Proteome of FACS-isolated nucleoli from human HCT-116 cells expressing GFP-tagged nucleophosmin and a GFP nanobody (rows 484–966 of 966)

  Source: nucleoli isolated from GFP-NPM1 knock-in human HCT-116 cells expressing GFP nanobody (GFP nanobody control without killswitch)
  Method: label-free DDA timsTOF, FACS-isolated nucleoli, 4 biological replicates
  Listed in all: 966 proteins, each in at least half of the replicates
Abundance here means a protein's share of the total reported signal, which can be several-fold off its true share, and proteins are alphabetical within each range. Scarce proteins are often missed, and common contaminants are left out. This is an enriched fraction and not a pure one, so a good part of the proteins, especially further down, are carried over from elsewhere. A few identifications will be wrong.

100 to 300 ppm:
Gene	Protein name
AHCY	Adenosylhomocysteinase
ANLN	Anillin
ANP32A	Acidic leucine-rich nuclear phosphoprotein 32 family member A
ANP32E	Acidic leucine-rich nuclear phosphoprotein 32 family member E
ANXA1	Annexin A1
ARGLU1	Arginine and glutamate-rich protein 1
ARID1A	AT-rich interactive domain-containing protein 1A
ARID2	AT-rich interactive domain-containing protein 2
ARL6IP4	ADP-ribosylation factor-like protein 6-interacting protein 4
BAZ1A	Bromodomain adjacent to zinc finger domain protein 1A
BAZ2A	Bromodomain adjacent to zinc finger domain protein 2A
BCCIP	BRCA2 and CDKN1A-interacting protein
BLM	RecQ-like DNA helicase BLM
BTF3	Transcription factor BTF3
BUD13	BUD13 homolog
C1orf52	UPF0690 protein C1orf52
C8orf33	UPF0488 protein C8orf33
C9orf78	Splicing factor C9orf78
CAND1	Cullin-associated NEDD8-dissociated protein 1
CAPZA1	F-actin-capping protein subunit alpha-1
CBX8	Chromobox protein homolog 8
CCAR2	Cell cycle and apoptosis regulator protein 2
CCDC12	Coiled-coil domain-containing protein 12
CCDC124	Coiled-coil domain-containing protein 124
CD2BP2	CD2 antigen cytoplasmic tail-binding protein 2
CDC40	Pre-mRNA-processing factor 17
CDK11B/CDK11A	Cyclin-dependent kinase 11B
CDK12	Cyclin-dependent kinase 12
CDK9	Cyclin-dependent kinase 9
CDV3	Protein CDV3 homolog
CDYL	Chromodomain Y-like protein
CETN2	Centrin-2
CFDP1	Craniofacial development protein 1
CHAF1A	Chromatin assembly factor 1 subunit A
CHAMP1	Chromosome alignment-maintaining phosphoprotein 1
CHERP	Calcium homeostasis endoplasmic reticulum protein
CIAPIN1	Anamorsin
CIZ1	Cip1-interacting zinc finger protein
CKB	Creatine kinase B-type
CSNK2B	Casein kinase II subunit beta
CSRP1	Cysteine and glycine-rich protein 1
CWC25	Pre-mRNA-splicing factor CWC25 homolog
CWC27	Spliceosome-associated protein CWC27 homolog
DDX1	ATP-dependent RNA helicase DDX1
DDX23	Probable ATP-dependent RNA helicase DDX23
DDX41	Probable ATP-dependent RNA helicase DDX41
DIDO1	Death-inducer obliterator 1
DNAJB1	DnaJ homolog subfamily B member 1
DNAJC7	DnaJ homolog subfamily C member 7
DR1	Protein Dr1
EEF1G	Elongation factor 1-gamma
EFTUD2	116 kDa U5 small nuclear ribonucleoprotein component
EIF1AX/EIF1AY	Eukaryotic translation initiation factor 1A, X-chromosomal
EIF4G1	Eukaryotic translation initiation factor 4 gamma 1
ELOB	Elongin-B
ERCC3	General transcription and DNA repair factor IIH helicase/translocase subunit XPB
EXOSC5	Exosome complex component RRP46
FAM133B/FAM133A	Protein FAM133B
FAM50A	Protein FAM50A
FCF1	rRNA-processing protein FCF1 homolog
FIP1L1	Pre-mRNA 3'-end-processing factor FIP1
FKBP1A	Peptidyl-prolyl cis-trans isomerase FKBP1A
FKBP5	Peptidyl-prolyl cis-trans isomerase FKBP5
FLNA	Filamin-A
FRG1	Protein FRG1
G3BP1	Ras GTPase-activating protein-binding protein 1
GATAD2A	Transcriptional repressor p66-alpha
GTF2E1	General transcription factor IIE subunit 1
GTF2E2	Transcription initiation factor IIE subunit beta
GTF3C3	General transcription factor 3C polypeptide 3
GTSF1	Gametocyte-specific factor 1
H2AC25/H2AC4	Histone H2A type 3
H2BC26	Histone H2B type 3-B
HARS1	Histidine--tRNA ligase, cytoplasmic
HCFC1	Host cell factor 1
HELLS	Lymphoid-specific helicase
HNRNPF	Heterogeneous nuclear ribonucleoprotein F
HNRNPR	Heterogeneous nuclear ribonucleoprotein R
HNRNPUL1	Heterogeneous nuclear ribonucleoprotein U-like protein 1
HSPA4	Heat shock 70 kDa protein 4
HSPA9	Stress-70 protein, mitochondrial
HSPD1	60 kDa heat shock protein, mitochondrial
IMP4	U3 small nucleolar ribonucleoprotein protein IMP4
IRF2BP2	Interferon regulatory factor 2-binding protein 2
JPT1	Jupiter microtubule associated homolog 1
KDM2A	Lysine-specific demethylase 2A
KDM3B	Lysine-specific demethylase 3B
KIF22	Kinesin-like protein KIF22
LARP7	La-related protein 7
LDHA	L-lactate dehydrogenase A chain
LGALS7	Galectin-7
LIG3	DNA ligase 3
LRRC59	Leucine-rich repeat-containing protein 59
LUC7L2/FMC1	Putative RNA-binding protein Luc7-like 2
MACROH2A2	Core histone macro-H2A.2
MAGED2	Melanoma-associated antigen D2
MAPRE1	Microtubule-associated protein RP/EB family member 1
MAZ	Myc-associated zinc finger protein
MCM3	DNA replication licensing factor MCM3
MCM4	DNA replication licensing factor MCM4
MMTAG2	Multiple myeloma tumor-associated protein 2
MORC2	ATPase MORC2
MORF4L2	Mortality factor 4-like protein 2
MPHOSPH6	M-phase phosphoprotein 6
MRTO4	mRNA turnover protein 4 homolog
MSH6	DNA mismatch repair protein Msh6
MSN	Moesin
NACA	Nascent polypeptide-associated complex subunit alpha, muscle-specific form
NAF1	H/ACA ribonucleoprotein complex non-core subunit NAF1
NARS1	Asparagine--tRNA ligase, cytoplasmic
NCOA5	Nuclear receptor coactivator 5
NEDD8	Ubiquitin-like protein NEDD8
NELFE	Negative elongation factor E
NIPBL	Nipped-B-like protein
NKAP	NF-kappa-B-activating protein
NOL11	Nucleolar protein 11
NOL12	Nucleolar protein 12
NSD2	Histone-lysine N-methyltransferase NSD2
NSRP1	Nuclear speckle splicing regulatory protein 1
NSUN2	RNA cytosine C(5)-methyltransferase NSUN2
NUCKS1	Nuclear ubiquitous casein and cyclin-dependent kinase substrate 1
NUDC	Nuclear migration protein nudC
NVL	Nuclear valosin-containing protein-like
OGFR	Opioid growth factor receptor
PABPC1/PABPC3	Polyadenylate-binding protein 1
PABPN1/BCL2L2	Polyadenylate-binding protein 2
PAF1	RNA polymerase II-associated factor 1 homolog
PCBP1	Poly(rC)-binding protein 1
PCBP2	Poly(rC)-binding protein 2
PCNP	PEST proteolytic signal-containing nuclear protein
PDIA3	Protein disulfide-isomerase A3
PELP1	Proline-, glutamic acid- and leucine-rich protein 1
PFDN2	Prefoldin subunit 2
PHF10	PHD finger protein 10
PHF6	PHD finger protein 6
PHPT1	14 kDa phosphohistidine phosphatase
PKM	Pyruvate kinase PKM
PLRG1	Pleiotropic regulator 1
POLDIP3	Polymerase delta-interacting protein 3
POLE3	DNA polymerase epsilon subunit 3
POLR1C	DNA-directed RNA polymerases I and III subunit RPAC1
POLR2A	DNA-directed RNA polymerase II subunit RPB1
POLR2F	DNA-directed RNA polymerases I, II, and III subunit RPABC2
POLR2H	DNA-directed RNA polymerases I, II, and III subunit RPABC3
POLR2K	DNA-directed RNA polymerases I, II, and III subunit RPABC4
POLR2L	DNA-directed RNA polymerases I, II, and III subunit RPABC5
POLR3G	DNA-directed RNA polymerase III subunit RPC7
POP4	Ribonuclease P protein subunit p29
POP7	Ribonuclease P protein subunit p20
PPAN	Suppressor of SWI4 1 homolog
PPHLN1	Periphilin-1
PPIB	Peptidyl-prolyl cis-trans isomerase B
PPIL3	Peptidyl-prolyl cis-trans isomerase-like 3
PPM1G	Protein phosphatase 1G
PPP1CC	Serine/threonine-protein phosphatase PP1-gamma catalytic subunit
PPP1R8	Nuclear inhibitor of protein phosphatase 1
PRCC	Proline-rich protein PRCC
PRP4K	Serine/threonine-protein kinase PRP4 homolog
PRPF31	U4/U6 small nuclear ribonucleoprotein Prp31
PRPF40A	Pre-mRNA-processing factor 40 homolog A
PUS7	Pseudouridylate synthase 7 homolog
RAD23B	UV excision repair protein RAD23 homolog B
RALY	RNA-binding protein Raly
RANBP1	Ran-specific GTPase-activating protein
RANBP3	Ran-binding protein 3
RAVER1	Ribonucleoprotein PTB-binding 1
RBM10	RNA-binding protein 10
RBM17	Splicing factor 45
RBM22	Pre-mRNA-splicing factor RBM22
RBM25	RNA-binding protein 25
RBM33	RNA-binding protein 33
RBM4	RNA-binding protein 4
RBM42	RNA-binding protein 42
RBM6	RNA-binding protein 6
RDX	Radixin
RNF2	E3 ubiquitin-protein ligase RING2
RNF20	E3 ubiquitin-protein ligase BRE1A
RNF40	E3 ubiquitin-protein ligase BRE1B
RNMT	mRNA cap guanine-N(7) methyltransferase
RPA1	Replication protein A 70 kDa DNA-binding subunit
RPA2	Replication protein A 32 kDa subunit
RPL22	Large ribosomal subunit protein eL22
RPP38	Ribonuclease P protein subunit p38
RPRD1B	Regulation of nuclear pre-mRNA domain-containing protein 1B
RPS15	Small ribosomal subunit protein uS19
RPS15A	Small ribosomal subunit protein uS8
RPS2	Small ribosomal subunit protein uS5
RPS20	Small ribosomal subunit protein uS10
RPS24	Small ribosomal subunit protein eS24
RPS27L	Ribosomal protein eS27-like
RSBN1L	Lysine-specific demethylase RSBN1L
RTCB	RNA-splicing ligase RtcB homolog
RTF2	Replication termination factor 2
RTRAF	RNA transcription, translation and transport factor protein
RUVBL2	RuvB-like 2
S100A4	Protein S100-A4
SARNP	SAP domain-containing ribonucleoprotein
SCAF11	Protein SCAF11
SCAF4	SR-related and CTD-associated factor 4
SCAF8	SR-related and CTD-associated factor 8
SF3A3	Splicing factor 3A subunit 3
SF3B1	Splicing factor 3B subunit 1
SF3B4	Splicing factor 3B subunit 4
SF3B5	Splicing factor 3B subunit 5
SF3B6	Splicing factor 3B subunit 6
SKP1	S-phase kinase-associated protein 1
SLBP	Histone RNA hairpin-binding protein
SLU7	Pre-mRNA-splicing factor SLU7
SMAP	Small acidic protein
SMARCE1	SWI/SNF-related matrix-associated actin-dependent regulator of chromatin subfamily E member 1
SNRNP200	U5 small nuclear ribonucleoprotein 200 kDa helicase
SNRPE	Small nuclear ribonucleoprotein E
SP1	Transcription factor Sp1
SPAG7	Sperm-associated antigen 7
SRRM2	Serine/arginine repetitive matrix protein 2
SRSF6	Serine/arginine-rich splicing factor 6
STEEP1	STING ER exit protein
STIP1	Stress-induced-phosphoprotein 1
STMN1	Stathmin
SUMO1	Small ubiquitin-related modifier 1
SUPT6H	Transcription elongation factor SPT6
SURF2	Surfeit locus protein 2
SUZ12	Polycomb protein SUZ12
TMA16	Translation machinery-associated protein 16
TPR	Nucleoprotein TPR
TRA2B	Transformer-2 protein homolog beta
TRIP12	E3 ubiquitin-protein ligase TRIP12
TRMT112	Multifunctional methyltransferase subunit TRM112-like protein
TUBB	Tubulin beta chain
U2AF2	Splicing factor U2AF 65 kDa subunit
UBE2M	NEDD8-conjugating enzyme Ubc12
UBE2T	Ubiquitin-conjugating enzyme E2 T
UPF3B	Regulator of nonsense transcripts 3B
USP39	Ubiquitin carboxyl-terminal hydrolase 39
UTP4	U3 small nucleolar RNA-associated protein 4 homolog
WDR70	WD repeat-containing protein 70
XPC	DNA repair protein complementing XP-C cells
XPO5	Exportin-5
YWHAB	14-3-3 protein beta/alpha
YY1	Transcriptional repressor protein YY1
ZC3H11A	Zinc finger CCCH domain-containing protein 11A
ZCCHC8	Zinc finger CCHC domain-containing protein 8
ZNF106	Zinc finger protein 106
ZNF787	Zinc finger protein 787

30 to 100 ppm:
Symbol	Protein
ACTL8	Actin-like protein 8
AFF4	AF4/FMR2 family member 4
AHCTF1	Protein ELYS
APTX	Aprataxin
ARG1	Arginase-1
ATRX	Transcriptional regulator ATRX
AZGP1	Zinc-alpha-2-glycoprotein
BBX	HMG box transcription factor BBX
BOLA2	BolA-like protein 2
BPTF	Nucleosome-remodeling factor subunit BPTF
CACTIN	Splicing factor Cactin
CACYBP	Calcyclin-binding protein
CAT	Catalase
CCAR1	Cell division cycle and apoptosis regulator protein 1
CCNT2	Cyclin-T2
CCT2	T-complex protein 1 subunit beta
CCT4	T-complex protein 1 subunit delta
CCT8	T-complex protein 1 subunit theta
CDCA2	Cell division cycle-associated protein 2
CDK1	Cyclin-dependent kinase 1
CDK7	Cyclin-dependent kinase 7
CENPQ	Centromere protein Q
CENPU	Centromere protein U
CHD1	Chromodomain-helicase-DNA-binding protein 1
CHD8	Chromodomain-helicase-DNA-binding protein 8
CHLSN	Protein cholesin
CHORDC1	Cysteine and histidine-rich domain-containing protein 1
CHRAC1	Chromatin accessibility complex protein 1
CHTOP	Chromatin target of PRMT1 protein
CMPK1	UMP-CMP kinase
COPS3	COP9 signalosome complex subunit 3
CPSF6	Cleavage and polyadenylation specificity factor subunit 6
CRNKL1	Crooked neck-like protein 1
CSNK2A2	Casein kinase II subunit alpha'
CSTF2	Cleavage stimulation factor subunit 2
CSTF3	Cleavage stimulation factor subunit 3
CTCF	Transcriptional repressor CTCF
CTNNBL1	Beta-catenin-like protein 1
CTR9	RNA polymerase-associated protein CTR9 homolog
CWF19L2	CWF19-like protein 2
DFFA	DNA fragmentation factor subunit alpha
DGCR8	Microprocessor complex subunit DGCR8
DPF2	Zinc finger protein ubi-d4
DUS3L	tRNA-dihydrouridine(47) synthase [NAD(P)(+)]-like
DUSP11	RNA/RNP complex-1-interacting phosphatase
ECM1	Extracellular matrix protein 1
EHMT1	Histone-lysine N-methyltransferase EHMT1
EHMT2	Histone-lysine N-methyltransferase EHMT2
EIF2A	Eukaryotic translation initiation factor 2A
EIF2B4	Translation initiation factor eIF2B subunit delta
EIF3A	Eukaryotic translation initiation factor 3 subunit A
EIF3B	Eukaryotic translation initiation factor 3 subunit B
EIF3C/EIF3CL	Eukaryotic translation initiation factor 3 subunit C
EIF3G	Eukaryotic translation initiation factor 3 subunit G
EIF3J	Eukaryotic translation initiation factor 3 subunit J
ELAC2	Zinc phosphodiesterase ELAC protein 2
ELAVL1	ELAV-like protein 1
ELOC	Elongin-C
ESD	S-formylglutathione hydrolase
EXOSC2	Exosome complex component RRP4
FAM204A	Protein FAM204A
FOSL1	Fos-related antigen 1
G3BP2	Ras GTPase-activating protein-binding protein 2
GATAD2B	Transcriptional repressor p66-beta
GLO1	Lactoylglutathione lyase
GMNN	Geminin
GMPS	GMP synthase [glutamine-hydrolyzing]
GNL3L	Guanine nucleotide-binding protein-like 3-like protein
GPATCH8	G patch domain-containing protein 8
GSDMA	Gasdermin-A
HDLBP	Vigilin
HTATSF1	17S U2 SnRNP complex component HTATSF1
ILKAP	Integrin-linked kinase-associated serine/threonine phosphatase 2C
INCENP	Inner centromere protein
INTS12	Integrator complex subunit 12
ISY1	Pre-mRNA-splicing factor ISY1 homolog
KIF5B	Kinesin-1 heavy chain
KPNA3	Importin subunit alpha-4
KPNB1	Importin subunit beta-1
LAS1L	Ribosomal biogenesis protein LAS1L
LMNB2	Lamin-B2
LRIF1	Ligand-dependent nuclear receptor-interacting factor 1
LUC7L3	Luc7-like protein 3
LYZ	Lysozyme C
MAPK1	Mitogen-activated protein kinase 1
MBNL1	Muscleblind-like protein 1
MCM2	DNA replication licensing factor MCM2
MECP2	Methyl-CpG-binding protein 2
METTL3	N(6)-adenosine-methyltransferase catalytic subunit METTL3
MIS18BP1	Mis18-binding protein 1
MLLT10	Protein AF-10
MNAT1	CDK-activating kinase assembly factor MAT1
MORF4L1	Mortality factor 4-like protein 1
MRGBP	MRG/MORF4L-binding protein
MYL12B	Myosin regulatory light chain 12B
NAP1L1	Nucleosome assembly protein 1-like 1
NAP1L4	Nucleosome assembly protein 1-like 4
NASP	Nuclear autoantigenic sperm protein
NEPRO	Nucleolus and neural progenitor protein
NFATC2IP	NFATC2-interacting protein
NKAPD1	Uncharacterized protein NKAPD1
NSD3	Histone-lysine N-methyltransferase NSD3
NUDT21	Cleavage and polyadenylation specificity factor subunit 5
NUP153	Nuclear pore complex protein Nup153
ORC2	Origin recognition complex subunit 2
PAK2	Serine/threonine-protein kinase PAK 2
PAPOLA	Poly(A) polymerase alpha
PCLAF	PCNA-associated factor
PDCD5	Programmed cell death protein 5
PDS5B	Sister chromatid cohesion protein PDS5 homolog B
PGD	6-phosphogluconate dehydrogenase, decarboxylating
PHF23	PHD finger protein 23
PHF5A	PHD finger-like domain-containing protein 5A
PNO1	RNA-binding protein PNO1
POGZ	Pogo transposable element with ZNF domain
PPIE	Peptidyl-prolyl cis-trans isomerase E
PPP1R10	Serine/threonine-protein phosphatase 1 regulatory subunit 10
PRDX5	Peroxiredoxin-5, mitochondrial
PRPF8	Pre-mRNA-processing-splicing factor 8
PSMA7	Proteasome subunit alpha type-7
PSME1	Proteasome activator complex subunit 1
PSME3	Proteasome activator complex subunit 3
PSPC1	Paraspeckle component 1
RAD51AP1	RAD51-associated protein 1
RANGAP1	Ran GTPase-activating protein 1
RBBP5	Retinoblastoma-binding protein 5
RBM26	RNA-binding protein 26
RBX1	E3 ubiquitin-protein ligase RBX1
RCL1	RNA 3'-terminal phosphate cyclase-like protein
RECQL5	ATP-dependent DNA helicase Q5
RNF169	E3 ubiquitin-protein ligase RNF169
RPL18A	Large ribosomal subunit protein eL20
RPL22L1	Ribosomal protein eL22-like
RPL28	Large ribosomal subunit protein eL28
RPL35A	Large ribosomal subunit protein eL33
RPL36A	Large ribosomal subunit protein eL42
RPS21	Small ribosomal subunit protein eS21
RPS29	Small ribosomal subunit protein uS14
RRN3	RNA polymerase I-specific transcription initiation factor RRN3
RSF1	Remodeling and spacing factor 1
RYBP	RING1 and YY1-binding protein
S100A14	Protein S100-A14
S100A2	Protein S100-A2
SAP30BP	SAP30-binding protein
SEPTIN9	Septin-9
SETX	Probable helicase senataxin
SFSWAP	Splicing factor, suppressor of white-apricot homolog
SIN3A	Paired amphipathic helix protein Sin3a
SLC4A1AP	Kanadaptin
SMC2	Structural maintenance of chromosomes protein 2
SMC4	Structural maintenance of chromosomes protein 4
SRSF11	Serine/arginine-rich splicing factor 11
SRSF4	Serine/arginine-rich splicing factor 4
ST13/ST13P5/ST13P4	Hsc70-interacting protein
SUGP1	SURP and G-patch domain-containing protein 1
TAGLN2	Transgelin-2
TBCA	Tubulin-specific chaperone A
TCF7L2	Transcription factor 7-like 2
TERF2IP	Telomeric repeat-binding factor 2-interacting protein 1
TFIP11	Tuftelin-interacting protein 11
TLK2	Serine/threonine-protein kinase tousled-like 2
TLN1	Talin-1
TOX4/TOX3	TOX high mobility group box family member 4
TPM3	Tropomyosin alpha-3 chain
TXNDC17	Thioredoxin domain-containing protein 17
UBE2I	SUMO-conjugating enzyme UBC9
UBE2L3	Ubiquitin-conjugating enzyme E2 L3
UFD1	Ubiquitin recognition factor in ER-associated degradation protein 1
USP5	Ubiquitin carboxyl-terminal hydrolase 5
WAC	WW domain-containing adapter protein with coiled-coil
WBP11	WW domain-binding protein 11
WBP4	WW domain-binding protein 4
YWHAQ	14-3-3 protein theta
ZC3H13	Zinc finger CCCH domain-containing protein 13
ZC3H14	Zinc finger CCCH domain-containing protein 14
ZC3H4	Zinc finger CCCH domain-containing protein 4
ZCCHC7	Zinc finger CCHC domain-containing protein 7
ZNF281	Zinc finger protein 281
ZNF326	DBIRD complex subunit ZNF326
ZNF48	Zinc finger protein 48
ZNF593	Zinc finger protein 593
ZNF629	Zinc finger protein 629
ZNF638	Zinc finger protein 638
ZNF668	Zinc finger protein 668
ZNF768	Zinc finger protein 768
ZNHIT3	Zinc finger HIT domain-containing protein 3
ZNHIT6	Box C/D snoRNA protein 1

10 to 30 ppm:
Gene	Protein
ATF7IP	Activating transcription factor 7-interacting protein 1
CCT6A	T-complex protein 1 subunit zeta
CDC20	Cell division cycle protein 20 homolog
CDKN2AIP	CDKN2A-interacting protein
CHMP1A	Charged multivesicular body protein 1a
CLSPN	Claspin
COTL1	Coactosin-like protein
CSNK2A1/CSNK2A3	Casein kinase II subunit alpha
CWC22	Pre-mRNA-splicing factor CWC22 homolog
DAZAP1	DAZ-associated protein 1
ERICH1	Glutamate-rich protein 1
EYA3	Protein phosphatase EYA3
FASN	Fatty acid synthase
FKBP4	Peptidyl-prolyl cis-trans isomerase FKBP4
FOXK2	Forkhead box protein K2
GINS3	DNA replication complex GINS protein PSF3
GTF3C4	General transcription factor 3C polypeptide 4
HEXIM2	Protein HEXIM2
HJURP	Holliday junction recognition protein
HLTF	Helicase-like transcription factor
HMGXB4	HMG domain-containing protein 4
KAT7	Histone acetyltransferase KAT7
KMT2A	Histone-lysine N-methyltransferase 2A
LENG1	Leukocyte receptor cluster member 1
LEO1	RNA polymerase-associated protein LEO1
MPHOSPH8	M-phase phosphoprotein 8
PDLIM1	PDZ and LIM domain protein 1
PHIP	PH-interacting protein
PPP1CA	Serine/threonine-protein phosphatase PP1-alpha catalytic subunit
PPP4R2	Serine/threonine-protein phosphatase 4 regulatory subunit 2
PRDX6	Peroxiredoxin-6
PSMA2	Proteasome subunit alpha type-2
PSMC2	26S proteasome regulatory subunit 7
PYM1	Partner of Y14 and mago
QSER1	Glutamine and serine-rich protein 1
RANBP2	E3 SUMO-protein ligase RanBP2
RBM27	RNA-binding protein 27
RPRD2	Regulation of nuclear pre-mRNA domain-containing protein 2
RPUSD2	Pseudouridylate synthase RPUSD2
SBDS	Ribosome maturation protein SBDS
SF3A2	Splicing factor 3A subunit 2
SMARCA4	SWI/SNF-related matrix-associated actin-dependent regulator of chromatin subfamily A member 4
SMC6	Structural maintenance of chromosomes protein 6
SYF2	Pre-mRNA-splicing factor SYF2
TAF4	Transcription initiation factor TFIID subunit 4
TOMM34	Mitochondrial import receptor subunit TOM34
YARS1	Tyrosine--tRNA ligase, cytoplasmic
YJU2	Splicing factor YJU2
ZNF217	Zinc finger protein 217

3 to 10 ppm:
Gene name	Protein
FLNB	Filamin-B
MYH10	Myosin-10
SON	Protein SON